# hcls1 Hematopoietic cell-specific Lyn substrate 1, Danio rerio

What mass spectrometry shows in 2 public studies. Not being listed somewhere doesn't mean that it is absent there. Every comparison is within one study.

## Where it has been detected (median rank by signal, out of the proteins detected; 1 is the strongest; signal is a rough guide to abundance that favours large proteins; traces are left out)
• larval trunk; rank 1100 of 5700 (1 study)
• atrium; rank 2400 of 5300 (1 study)
• ventricle; rank 3500 of 5000 (1 study)